== Homo sapiens HDGFL3 (Hepatoma-derived growth factor-related protein 3) (entries 1 to 269 of 539) ==

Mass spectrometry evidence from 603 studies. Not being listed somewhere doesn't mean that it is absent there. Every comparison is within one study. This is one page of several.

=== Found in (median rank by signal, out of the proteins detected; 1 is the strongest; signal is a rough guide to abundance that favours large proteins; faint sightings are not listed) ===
iPSC-derived dopaminergic neurons  no. 150 of 8800 (1 study)
neurons  no. 180 of 5800 (1 study)
double-positive cells  no. 330 of 5800 (1 study)
cerebellar cortex  no. 200 of 1500 (1 study)
pheochromocytoma cells  no. 420 of 3600 (1 study)
cortical neurons  no. 340 of 2200 (1 study)
thyroid  no. 330 of 1900 (1 study)
skin tumor  no. 610 of 6500 (1 study)
retina  no. 510 of 4100 (2 studies, 330 to 690)
cortical plate  no. 410 of 2600 (1 study)
pancreatic neuroendocrine neoplasm  no. 710 of 7000 (1 study)
iPSC-derived cardioids  no. 580 of 4600 (1 study)
kidney organoids  no. 540 of 3800 (2 studies, 480 to 590)
iPSC-derived neural cells  no. 800 of 8300 (1 study)
CD8+ T cell clones  no. 480 of 2800 (1 study)
mural thrombus  no. 380 of 1700 (1 study)
testis  no. 740 of 5700 (1 study)
iPSC-derived midbrain dopaminergic neurons  no. 840 of 6800 (2 studies, 480 to 1200)
cerebellum  no. 630 of 3700 (4 studies, 280 to 930)
telencephalic organoids  no. 800 of 5900 (1 study)
iPSC-derived cortical neurons  no. 850 of 5500 (2 studies, 790 to 910)
iPSC-derived retinal pigment epithelium  no. 1000 of 7600 (1 study)
ovary  no. 710 of 3600 (2 studies, 360 to 1100)
colon  no. 860 of 4400 (3 studies, 480 to 1000)
cartilage chondrocytes  no. 730 of 3100 (1 study)
iPSC-derived neurons  no. 1100 of 6800 (6 studies, 530 to 2500)
hippocampal graft (Homo sapiens with Mus musculus)  no. 1200 of 7600 (1 study)
iPSC-derived cardiomyocytes  no. 1100 of 6200 (5 studies, 6 to 1300)
articular chondrocytes  no. 1200 of 7200 (1 study)
cortical organoids  no. 1000 of 4900 (4 studies, 640 to 2200)
pluripotent stem cell-derived neurons  no. 970 of 4100 (1 study)
skeletal muscle organoids  no. 470 of 920 (1 study)
brain  no. 1100 of 5100 (3 studies, 600 to 2200)
induced neurons  no. 1200 of 5900 (5 studies, 350 to 1800)
spleen  no. 900 of 3200 (1 study)
medulloblastoma  no. 1400 of 7700 (2 studies, 790 to 2000)
cerebral organoids  no. 1200 of 5400 (9 studies, middle half 530 to 1200)
neural retina  no. 480 of 810 (1 study)
dorsolateral prefrontal cortex  no. 890 of 2800 (1 study)
pancreas  no. 1300 of 5400 (4 studies, 800 to 2600)
TIG-3 cells  no. 1400 of 6700 (1 study)
pancreatic stroma  no. 1300 of 5300 (1 study)
2-cell embryo  no. 1400 of 6100 (1 study)
iPSC-derived astrocytes (Homo sapiens with JC polyomavirus)  no. 1500 of 7600 (1 study)
pancreatic tumor  no. 1600 of 8200 (2 studies, 1000 to 2200)
NBL-S cells  no. 1100 of 3900 (1 study)
astrocytes (Homo sapiens with Human immunodeficiency virus 1 with Severe acute respiratory syndrome coronavirus 2)  no. 1300 of 5600 (1 study)
paraganglioma  no. 1100 of 3500 (1 study)
dentate gyrus  no. 1300 of 4900 (1 study)
melanoma tumor  no. 950 of 2700 (1 study)
mitral valve  no. 1000 of 3000 (1 study)
striatum  no. 540 of 840 (1 study)
breast  no. 1400 of 5900 (3 studies, 990 to 2700)
iPSC-derived endothelial cells  no. 1500 of 6700 (1 study)
SK-MEL-147 cells  no. 1700 of 8000 (1 study)
mobilized peripheral blood CD34+ cells  no. 1700 of 8300 (1 study)
occipital cortex  no. 1200 of 3800 (1 study)
germinal vesicle oocytes  no. 1500 of 6000 (1 study)
pancreatic β-like cell spheroids  no. 930 of 2400 (1 study)
choroid plexus organoids  no. 1500 of 6300 (1 study)
RCC4 cells  no. 1500 of 6300 (1 study)
premotor cortex  no. 1200 of 3700 (1 study)
pericytes (Homo sapiens with Severe acute respiratory syndrome coronavirus 2)  no. 1600 of 6500 (1 study)
DKFZ-BT40 cells  no. 1500 of 5600 (1 study)
mammary epithelial and breast cancer cell lines  no. 1300 of 4300 (1 study)
nasal epithelium ALI culture (Homo sapiens with Severe acute respiratory syndrome coronavirus 2)  no. 1300 of 4300 (1 study)
heart  no. 1200 of 3500 (4 studies, 800 to 2600)
honeycomb cyst airway  no. 1200 of 3500 (1 study)
LGG275 astrocytoma cells  no. 1500 of 5300 (1 study)
ventricular zone  no. 1000 of 2600 (1 study)
proximal tubular epithelial cells  no. 1600 of 6400 (1 study)
nasal epithelium ALI culture  no. 1300 of 4300 (1 study)
astrocytes (Homo sapiens with Severe acute respiratory syndrome coronavirus 2)  no. 1500 of 5600 (1 study)
interventricular septum  no. 1500 of 5400 (1 study)
infrarenal aorta  no. 980 of 2300 (1 study)
bronchoalveolar lavage fluid  no. 910 of 2000 (1 study)
craniopharyngioma  no. 1200 of 3600 (1 study)
pericytes (Homo sapiens with Human immunodeficiency virus 1 with Severe acute respiratory syndrome coronavirus 2)  no. 1700 of 6500 (1 study)
glomeruli  no. 1300 of 3800 (2 studies, 870 to 1700)
retinal pigment epithelium  no. 1800 of 7100 (1 study)
urinary bladder  no. 1400 of 4600 (1 study)
brain organoids (Homo sapiens with Oropouche virus)  no. 1500 of 5200 (1 study)
BT40 cells  no. 1400 of 4600 (1 study)
T cells  no. 1400 of 4200 (2 studies, 1000 to 1700)
pancreatic islets  no. 1500 of 4700 (3 studies, 470 to 3000)
lung  no. 1800 of 7300 (4 studies, 1200 to 2000)
olfactory bulb  no. 1200 of 3000 (2 studies)
femoral artery  no. 1300 of 3600 (1 study)
stem cell-derived cerebral organoids  no. 1600 of 5600 (1 study)
midbrain organoids  no. 1500 of 4400 (2 studies, 330 to 2600)
cardiac organoids  no. 1600 of 5000 (2 studies, 1100 to 2100)
MCF7 and T47D cells  no. 1900 of 7400 (1 study)
medulloblastoma tumor  no. 2000 of 8300 (1 study)
muscle-tendon tissue  no. 1200 of 3000 (1 study)
colorectal tumor  no. 2200 of 10000 (1 study)
high-grade glioma  no. 1500 of 4600 (1 study)
thyroid gland  no. 1500 of 4100 (2 studies, 1300 to 1700)
aortic smooth muscle cells  no. 1700 of 5300 (1 study)
iPSC-derived neuronal cells  no. 2100 of 7600 (1 study)
glioblastoma primary cells  no. 1300 of 3200 (1 study)
myotubes  no. 1600 of 4800 (1 study)
endothelial colony forming cells  no. 2200 of 8300 (1 study)
cerebral cortex  no. 1600 of 4600 (6 studies, 420 to 3200)
teratoma  no. 1400 of 3400 (1 study)
bile duct  no. 1600 of 4600 (1 study)
induced pluripotent stem cells  no. 2100 of 7500 (14 studies, middle half 1600 to 2800)
HFFF2 cells  no. 2000 of 6700 (1 study)
frontal cortex  no. 1500 of 3700 (5 studies, 600 to 2500)
A2780 cells  no. 2100 of 7600 (2 studies, 1600 to 2700)
adrenal gland  no. 2000 of 6300 (3 studies, 1600 to 2300)
right atrial appendage  no. 1600 of 3900 (1 study)
dermal microvascular endothelial cells  no. 2000 of 6500 (1 study)
neuroblastoma cells  no. 1300 of 2700 (2 studies, 530 to 2000)
oral squamous cell carcinoma  no. 1700 of 4600 (1 study)
differentiated neurons  no. 1400 of 3200 (1 study)
astrocytes  no. 1900 of 5600 (1 study)
SH-SY5Y cells  no. 2200 of 7500 (13 studies, middle half 1900 to 2200)
liver endothelial cells  no. 2300 of 8400 (1 study)
myocardium  no. 2000 of 6000 (1 study)
trigeminal ganglion  no. 1200 of 2300 (1 study)
neural progenitor cells  no. 2200 of 7300 (3 studies, 480 to 4900)
thoracic aorta  no. 2100 of 6800 (1 study)
hESC-derived organoids  no. 2200 of 7200 (1 study)
blood outgrowth endothelial cells  no. 2300 of 8300 (1 study)
frontal lobe  no. 1400 of 3000 (1 study)
SEM cells  no. 2300 of 8100 (1 study)
intestine  no. 1200 of 2200 (1 study)
SK-N-SH cells (Homo sapiens with Severe acute respiratory syndrome coronavirus 2)  no. 1800 of 4600 (1 study)
Calu-3 cells  no. 2200 of 7400 (1 study)
HAP1 cells  no. 2200 of 7100 (9 studies, middle half 2000 to 2700)
SK-N-BE(2) cells  no. 2100 of 6600 (2 studies, 1700 to 2500)
colon submucosa/wall  no. 1500 of 3000 (1 study)
blastocyst  no. 2000 of 5800 (1 study)
lung tumor  no. 2200 of 6600 (3 studies, 2000 to 2200)
patient-derived glioblastoma cells  no. 1700 of 4100 (1 study)
brain endothelial cells  no. 2500 of 8500 (1 study)
pericytes  no. 2200 of 6500 (1 study)
Merkel cell carcinoma xenograft tumor (Homo sapiens with Mus musculus)  no. 2800 of 11000 (1 study)
synovial membrane  no. 2300 of 7000 (1 study)
iPSC-derived podocytes  no. 1600 of 3400 (1 study)
perirhinal cortex  no. 1900 of 4900 (1 study)
differentiated neural progenitor cells  no. 2100 of 5900 (1 study)
stem cell-derived cardiomyocyte aggregates  no. 1700 of 4000 (1 study)
U2OS cells  no. 2200 of 6700 (10 studies, middle half 2000 to 2800)
DAOY cells  no. 2300 of 7000 (1 study)
NB1 cells  no. 2500 of 8300 (2 studies, 2000 to 3100)
hippocampus  no. 1800 of 4200 (3 studies, 1800 to 2300)
ERα-CALUX cells  no. 1900 of 4700 (1 study)
olfactory mucosa  no. 1600 of 3300 (1 study)
metastatic pancreatic ductal adenocarcinoma tumor  no. 2300 of 7000 (1 study)
T-ALL cells  no. 2400 of 7500 (1 study)
prefrontal cortex  no. 2600 of 8500 (1 study)
Capan-2 cells  no. 2000 of 4900 (1 study)
kidney endothelial cells  no. 2600 of 8500 (1 study)
iPSC-derived astrocytes  no. 2400 of 6800 (4 studies, 700 to 2900)
lung endothelial cells  no. 2600 of 8500 (1 study)
NLF cells  no. 1700 of 3600 (1 study)
MOLT-4 cells  no. 2200 of 6100 (1 study)
synovial fibroblasts  no. 1800 of 4100 (2 studies, 760 to 2900)
adipose tissue mast cells  no. 1600 of 3000 (1 study)
LPS141 cells  no. 2400 of 6600 (1 study)
anterior lens capsule  no. 2100 of 5500 (1 study)
Ewing sarcoma cells  no. 2500 of 7300 (1 study)
glomerulus  no. 1300 of 1900 (3 studies, 1100 to 1700)
embryonic stem cells  no. 2500 of 7200 (5 studies, 1800 to 4400)
A431 cells  no. 2700 of 7900 (1 study)
tumor  no. 2400 of 6200 (1 study)
BE(2)-C cells  no. 2600 of 7400 (1 study)
cardiac endothelial cells  no. 2800 of 8400 (1 study)
DKFZ-BT66 cells  no. 2300 of 5700 (1 study)
exocrine pancreas parenchyma  no. 2300 of 5900 (1 study)
kidney  no. 1800 of 3400 (4 studies, 800 to 2700)
cervical squamous cell carcinoma cells  no. 2400 of 6300 (1 study)
MCF-7 cells  no. 2400 of 6400 (18 studies, middle half 1900 to 3400)
carotid atherosclerotic plaque  no. 2000 of 4400 (1 study)
CA1 region of hippocampus  no. 2200 of 5300 (1 study)
SK-OV-3 cells  no. 1700 of 2900 (1 study)
HUVEC  no. 2700 of 7500 (4 studies, 1900 to 3000)
Calu-3 cells (Homo sapiens with Severe acute respiratory syndrome coronavirus 2)  no. 2700 of 7400 (2 studies, 2300 to 3100)
iPSC-derived cardiac cells  no. 2600 of 6800 (1 study)
CD4+CCR6+ T cells  no. 2200 of 5000 (1 study)
entorhinal cortex  no. 2200 of 4800 (1 study)
IMR-32 cells  no. 1800 of 3200 (1 study)
VCaP cells  no. 2700 of 7100 (1 study)
white matter  no. 1900 of 3600 (3 studies, 470 to 3600)
CD4+ T cells  no. 2800 of 7700 (1 study)
ovarian tumor  no. 2800 of 7300 (3 studies, 2400 to 3100)
foreskin fibroblasts  no. 2800 of 7200 (1 study)
ARPE-19 cells  no. 2600 of 6600 (2 studies, 2500 to 2700)
Purkinje cells  no. 1900 of 3400 (1 study)
U-87 MG cells  no. 2900 of 7900 (2 studies, 2000 to 3800)
MRC-5 cells (Homo sapiens with Simian adenovirus Y25 with Severe acute respiratory syndrome coronavirus 2)  no. 2500 of 5900 (1 study)
CD4+ CAR-T cells  no. 2400 of 5100 (1 study)
KBM-7 cells  no. 2900 of 7500 (1 study)
pancreatic cancer cell lines  no. 2000 of 3500 (1 study)
lentoid bodies  no. 3100 of 8700 (1 study)
skeletal muscle  no. 2100 of 4200 (3 studies, 1600 to 2700)
granulosa cells  no. 2500 of 5700 (1 study)
HEK293 cells  no. 2800 of 6900 (31 studies, middle half 2100 to 3200)
NCI-H1568 cells  no. 2800 of 7200 (1 study)
OV231 cells  no. 2800 of 7200 (1 study)
ACH-3P cells  no. 1700 of 2600 (1 study)
SeAx cells  no. 2000 of 3500 (1 study)
stem cell-derived islets  no. 2300 of 4700 (1 study)
cancer cell lines  no. 2800 of 6900 (2 studies, 2300 to 3400)
ovarian carcinoma  no. 2300 of 4400 (1 study)
adrenal medulla  no. 1700 of 2400 (1 study)
prostate  no. 2400 of 4700 (2 studies, 1600 to 3100)
bronchial epithelial cells  no. 2100 of 3700 (1 study)
aortic endothelial cells  no. 2700 of 6100 (2 studies, 2600 to 2900)
U251 cells  no. 2800 of 6600 (2 studies, 2500 to 3100)
HFFF2 cells (Homo sapiens with Human betaherpesvirus 5)  no. 2900 of 6800 (1 study)
glioblastoma cells  no. 2900 of 7200 (3 studies, 1500 to 5900)
cancer-associated fibroblasts  no. 2800 of 6700 (2 studies, 1300 to 4400)
RPE1 cells  no. 2500 of 5100 (2 studies, 2200 to 2800)
aortic valve  no. 2200 of 3800 (1 study)
valve interstitial cells  no. 3100 of 7600 (1 study)
liver sinusoidal endothelial cells  no. 2900 of 6800 (1 study)
liver metastasis  no. 3000 of 7000 (1 study)
Hs 578T cells  no. 2700 of 5800 (1 study)
SKOV3-IP1 cells  no. 2800 of 6300 (1 study)
Hep3B2.1-7 cells  no. 2900 of 6600 (1 study)
myoblasts (Homo sapiens with Zika virus)  no. 2000 of 3300 (1 study)
motor cortex  no. 2000 of 3000 (1 study)
HMEC-1 cells  no. 2000 of 3300 (1 study)
Jurkat cells  no. 2900 of 6500 (11 studies, middle half 2400 to 3500)
glioblastoma tumor  no. 2000 of 3100 (1 study)
HEK293T cells  no. 2900 of 6400 (19 studies, middle half 1800 to 3200)
liver  no. 2700 of 5800 (4 studies, 1400 to 4700)
TT cells  no. 3200 of 8100 (1 study)
SK-N-BE(2) cells (Homo sapiens with Human alphaherpesvirus 3)  no. 2700 of 5600 (1 study)
internal thoracic artery endothelial cells  no. 2000 of 3000 (1 study)
iPSC-derived myoblasts  no. 2700 of 5700 (1 study)
left ventricle  no. 2600 of 5000 (5 studies, 1600 to 3400)
MRC-5 cells  no. 2500 of 4700 (2 studies, 2400 to 2500)
BLM cells  no. 3200 of 7700 (1 study)
SiHa cells (Homo sapiens with Human papillomavirus type 16)  no. 2300 of 3900 (1 study)
umbilical vein endothelial cells  no. 2800 of 5900 (3 studies, 1600 to 4300)
parietal cortex  no. 2200 of 3700 (1 study)
EA.hy926 cells  no. 3200 of 7900 (2 studies, 3100 to 3300)
A549 cells (Homo sapiens with Simian adenovirus Y25 with Severe acute respiratory syndrome coronavirus 2)  no. 2900 of 6400 (1 study)
iPS cells  no. 2300 of 3800 (4 studies, 2200 to 4800)
coronary artery endothelial cells  no. 2000 of 3100 (3 studies, 940 to 2100)
MCF10A cells  no. 3100 of 7200 (3 studies, 2900 to 3700)
luminal progenitor cells  no. 2800 of 5800 (1 study)
ChiPS4 cells  no. 2300 of 3900 (1 study)
myoblasts  no. 2100 of 3400 (1 study)
A549 cells (Homo sapiens with Influenza A virus)  no. 3400 of 8600 (3 studies, 3000 to 3900)
low-grade serous ovarian carcinoma cell lines  no. 2800 of 5500 (1 study)
exocrine pancreas  no. 2800 of 5800 (2 studies, 2700 to 3000)
SK-N-SH cells  no. 2100 of 3300 (1 study)
EBC-1 cells  no. 2600 of 5000 (2 studies, 1900 to 3300)
brainstem  no. 2400 of 4000 (1 study)
3D bone model  no. 2200 of 3300 (1 study)
MEG-01 cells  no. 3200 of 7300 (2 studies, 2700 to 3700)
pluripotent stem cells  no. 2800 of 5600 (1 study)
CD8+ CAR-T cells  no. 3000 of 6400 (1 study)
organotypic epidermis  no. 3100 of 6700 (1 study)
1BR3-hTERT cells  no. 3200 of 7400 (1 study)
head and neck squamous cell carcinoma tumor  no. 3600 of 9200 (1 study)
dermal fibroblasts  no. 2900 of 5800 (2 studies, 2700 to 3000)
Ewing sarcoma xenograft tumors (Homo sapiens with Mus musculus)  no. 2800 of 5600 (1 study)
SK-N-SH cells (Homo sapiens with West Nile virus)  no. 2200 of 3200 (1 study)
cardiac microtissue  no. 2200 of 3300 (1 study)
bone marrow mesenchymal stromal cells  no. 2700 of 4800 (2 studies, 2300 to 3100)
LUHMES cells  no. 2700 of 4700 (2 studies, 2400 to 2900)
AC16 cells (Homo sapiens with Severe acute respiratory syndrome coronavirus 2)  no. 2600 of 4400 (1 study)
PeTa cells  no. 2400 of 3700 (1 study)
heart left ventricle  no. 3200 of 6800 (2 studies, 2600 to 3900)